== RPS15AE, Small ribosomal subunit protein uS8my, Arabidopsis thaliana ==

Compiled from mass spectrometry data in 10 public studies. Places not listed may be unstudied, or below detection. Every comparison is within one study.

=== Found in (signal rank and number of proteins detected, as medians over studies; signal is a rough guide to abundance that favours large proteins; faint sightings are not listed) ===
whole plant [no. 3300 of 7700 (2 studies, 2600 to 4000)]
root [no. 4100 of 7600 (3 studies, 3500 to 4300)]
seedling [no. 4000 of 6100 (1 study)]
seed [no. 5200 of 7800 (1 study)]

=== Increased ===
8-day-old dark-grown seedlings of Arabidopsis thaliana; lon1-1 mutant vs wild type Col-0: 2.6× (n=3)
Arabidopsis thaliana plants; nitrogen starvation vs control with nitrogen, in atg5 knockout: 1.9× (n=4)

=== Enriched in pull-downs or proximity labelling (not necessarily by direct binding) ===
mitochondria from flower buds of Arabidopsis thaliana expressing the IMTACT construct; IMTACT affinity-purified vs crude mitochondrial fraction, flower buds: quantified only in IMTACT bud (n=4)
streptavidin pull-downs from roots of Arabidopsis thaliana seedlings fed biotin; CASP1-TurboID vs cytosolic TurboID: quantified only in CASP1-TurboID (n=3)